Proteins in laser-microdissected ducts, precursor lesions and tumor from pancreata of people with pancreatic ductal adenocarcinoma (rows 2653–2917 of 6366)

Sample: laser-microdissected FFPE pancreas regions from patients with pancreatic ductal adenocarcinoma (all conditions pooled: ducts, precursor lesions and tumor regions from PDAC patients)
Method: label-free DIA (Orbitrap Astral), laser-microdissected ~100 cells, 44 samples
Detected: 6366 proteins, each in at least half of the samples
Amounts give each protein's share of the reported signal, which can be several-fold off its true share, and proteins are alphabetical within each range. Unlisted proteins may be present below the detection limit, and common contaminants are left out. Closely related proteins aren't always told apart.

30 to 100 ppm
ABHD16A [O95870]
ACSF2 [Q96CM8]
ACSF3 [Q4G176]
ADNP [Q9H2P0]
AGPAT3 [Q9NRZ7]
AGPS [O00116]
AHCTF1 [Q8WYP5]
ALG5 [Q9Y673]
AOC3 [Q16853]
APOE [P02649]
ARFGEF1 [Q9Y6D6]
ARHGEF16 [Q5VV41]
ARHGEF18 [Q6ZSZ5]
ARID1A [O14497]
ATAD1 [Q8NBU5]
ATP2A3 [Q93084]
ATP6V1H [Q9UI12]
B4GALT1 [P15291]
BAG2 [O95816]
BCS1L [Q9Y276]
BET1L [Q9NYM9]
BIN3 [Q9NQY0]
BRD4 [O60885]
C11orf68 [Q9H3H3]
C7 [P10643]
CAPN5 [O15484]
CASP1 [P29466]
CCDC22 [O60826]
CCDC88B [A6NC98]
CCDC93 [Q567U6]
CD2BP2 [O95400]
CD99 [P14209]
CEACAM6 [P40199]
CENPV [Q7Z7K6]
CGN [Q9P2M7]
CHMP4A [Q9BY43]
CHMP6 [Q96FZ7]
CKAP5 [Q14008]
CLPP [Q16740]
COG5 [Q9UP83]
COG7 [P83436]
COL5A1 [P20908]
COL8A1 [P27658]
COMMD4 [Q9H0A8]
COMTD1 [Q86VU5]
COPS2 [P61201]
COQ8A [Q8NI60]
CPPED1 [Q9BRF8]
CPSF2 [Q9P2I0]
CRYBG1 [Q9Y4K1]
CSNK2A2 [P19784]
CSTF2T [Q9H0L4]
CUL3 [Q13618]
CWF19L1 [Q69YN2]
DCTD [P32321]
DCTPP1 [Q9H773]
DFFA [O00273]
DOCK9 [Q9BZ29]
DRG2 [P55039]
DYNC1LI1 [Q9Y6G9]
EEFSEC [P57772]
EFNB1 [P98172]
EHBP1L1 [Q8N3D4]
EIF2B1 [Q14232]
EIF4G3 [O43432]
ELMO2 [Q96JJ3]
EMC2 [Q15006]
EPHB4 [P54760]
EPS8 [Q12929]
EVPL [Q92817]
EXOC1 [Q9NV70]
FAM107B [Q9H098]
FAM98C [Q17RN3]
FARP2 [O94887]
FGD4 [Q96M96]
FHL1 [Q13642]
FNBP1L [Q5T0N5]
FUT3 [P21217]
GADD45GIP1 [Q8TAE8]
GAK [O14976]
GALNT1 [Q10472]
GAPVD1 [Q14C86]
GATD1 [Q8NB37]
GCHFR [P30047]
GCLC [P48506]
GLUL [P15104]
GM2A [P17900]
GMPR2 [Q9P2T1]
GNA13 [Q14344]
GNAQ [P50148]
GNL3 [Q9BVP2]
GNPDA1 [P46926]
GNS [P15586]
GOLGA5 [Q8TBA6]
GOPC [Q9HD26]
GOSR2 [O14653]
GPALPP1 [Q8IXQ4]
GPX3 [P22352]
GTF2F1 [P35269]
GUK1 [Q16774]
HEXIM1 [O94992]
HID1 [Q8IV36]
HMG20A [Q9NP66]
HSPA14 [Q0VDF9]
HSPBP1 [Q9NZL4]
IBA57 [Q5T440]
IDH3B [O43837]
IDUA [P35475]
IGBP1 [P78318]
IGF2R [P11717]
IMPA2 [O14732]
ISYNA1 [Q9NPH2]
ITPA [Q9BY32]
KANK2 [Q63ZY3]
KDM3B [Q7LBC6]
KIF26B [Q2KJY2]
KNTC1 [P50748]
KPNA2 [P52292]
LDHAL6B [Q9BYZ2]
LMAN2L [Q9H0V9]
LNPEP [Q9UIQ6]
LRCH4 [O75427]
LTBP1 [Q14766]
MAD1L1 [Q9Y6D9]
MAN2B1 [O00754]
MAP2K3 [P46734]
MAP7D1 [Q3KQU3]
MCM2 [P49736]
MDP1 [Q86V88]
MFAP4 [P55083]
MMUT [P22033]
MPDU1 [O75352]
MPI [P34949]
MRGBP [Q9NV56]
MRPL1 [Q9BYD6]
MRPL13 [Q9BYD1]
MRPL24 [Q96A35]
MRPL39 [Q9NYK5]
MRPL43 [Q8N983]
MRPS23 [Q9Y3D9]
MRPS6 [P82932]
MRRF [Q96E11]
MSH6 [P52701]
MXRA5 [Q9NR99]
NAT1 [P18440]
NDUFA12 [Q9UI09]
NEDD4L [Q96PU5]
NELFE [P18615]
NENF [Q9UMX5]
NFATC2IP [Q8NCF5]
NFYC [Q13952]
NLN [Q9BYT8]
NOP9 [Q86U38]
NT5C [Q8TCD5]
NT5C2 [P49902]
NUBP1 [P53384]
NUDCD3 [Q8IVD9]
NUP35 [Q8NFH5]
OAS1 [P00973]
OCIAD2 [Q56VL3]
OLFML1 [Q6UWY5]
OPTN [Q96CV9]
ORMDL1 [Q9P0S3]
OSBPL3 [Q9H4L5]
OSBPL8 [Q9BZF1]
PAF1 [Q8N7H5]
PAK1 [Q13153]
PC [P11498]
PDIA2 [Q13087]
PDS5B [Q9NTI5]
PDZD11 [Q5EBL8]
PELP1 [Q8IZL8]
PHLDB1 [Q86UU1]
PIP4K2A [P48426]
PLOD2 [O00469]
PLTP [P55058]
PNKP [Q96T60]
POFUT1 [Q9H488]
POGLUT3 [Q7Z4H8]
POLDIP2 [Q9Y2S7]
POLDIP3 [Q9BY77]
POLR1C [O15160]
PPIC [P45877]
PPIL3 [Q9H2H8]
PPM1F [P49593]
PPP2R5D [Q14738]
PPP3R1 [P63098]
PRPS1 [P60891]
PRRC2A [P48634]
PTDSS1 [P48651]
PTPRF [P10586]
PURB [Q96QR8]
PYGL [P06737]
RAB13 [P51153]
RAB8B [Q92930]
RAD23A [P54725]
RALBP1 [Q15311]
RAP2B [P61225]
RBBP7 [Q16576]
RBMS2 [Q15434]
RBP4 [P02753]
RELCH [Q9P260]
RHOT1 [Q8IXI2]
RIDA [P52758]
RMDN1 [Q96DB5]
ROCK2 [O75116]
RP2 [O75695]
RPA3 [P35244]
RRAGA [Q7L523]
RRP1B [Q14684]
SCAMP2 [O15127]
SCOC [Q9UIL1]
SEH1L [Q96EE3]
SERPINB8 [P50452]
SGTA [O43765]
SH2D4A [Q9H788]
SH3KBP1 [Q96B97]
SHFL [Q9NUL5]
SHTN1 [A0MZ66]
SIGMAR1 [Q99720]
SLC25A22 [Q9H936]
SLC27A4 [Q6P1M0]
SLTM [Q9NWH9]
SNX15 [Q9NRS6]
SNX17 [Q15036]
SOAT1 [P35610]
STAMBP [O95630]
STAT2 [P52630]
STRN3 [Q13033]
STX5 [Q13190]
SURF6 [O75683]
SZRD1 [Q7Z422]
TAB1 [Q15750]
TAF6 [P49848]
TBL3 [Q12788]
THOC2 [Q8NI27]
THSD4 [Q6ZMP0]
TIA1 [P31483]
TJP3 [O95049]
TM9SF1 [O15321]
TMBIM1 [Q969X1]
TMED1 [Q13445]
TMX2 [Q9Y320]
TRADD [Q15628]
TRAPPC5 [Q8IUR0]
TRIM22 [Q8IYM9]
UBA6 [A0AVT1]
UBA7 [P41226]
UBE3C [Q15386]
UBXN1 [Q04323]
USP10 [Q14694]
VAMP8 [Q9BV40]
VAV2 [P52735]
VKORC1L1 [Q8N0U8]
VPS13C [Q709C8]
WASH3P/WASH2P [C4AMC7]
WASHC4 [Q2M389]
WBP2 [Q969T9]
WDR11 [Q9BZH6]
WDR12 [Q9GZL7]
WDR18 [Q9BV38]
WDR82 [Q6UXN9]
WIPF1 [O43516]
XPO4 [Q9C0E2]
XRCC1 [P18887]